Title: Exported protein (BCAM1215), Burkholderia cenocepacia

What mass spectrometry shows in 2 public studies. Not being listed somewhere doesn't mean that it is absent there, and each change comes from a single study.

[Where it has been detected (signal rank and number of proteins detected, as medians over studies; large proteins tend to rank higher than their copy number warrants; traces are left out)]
cultured cells [#1100 of 1800 (1 study)]

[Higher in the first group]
OGC deletion vs wild type — Burkholderia cenocepacia K56-2 whole cells grown in LB — 1.5-fold (n=5)
pglL and OGC double deletion vs wild type — Burkholderia cenocepacia K56-2 whole cells grown in LB — 1.8-fold (n=5)